Title: pdxkb (Pyridoxal kinase), Danio rerio

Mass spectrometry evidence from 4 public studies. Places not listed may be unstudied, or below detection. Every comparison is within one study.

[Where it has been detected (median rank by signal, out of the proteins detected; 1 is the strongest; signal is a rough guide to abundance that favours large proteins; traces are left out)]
• ventricle [#1400 of 5000 (1 study)]
• atrium [#1600 of 5300 (1 study)]
• liver [#2600 of 5200 (1 study)]
• PAC2 cells [#3200 of 6400 (1 study)]
• larval trunk [#4100 of 6800 (1 study)]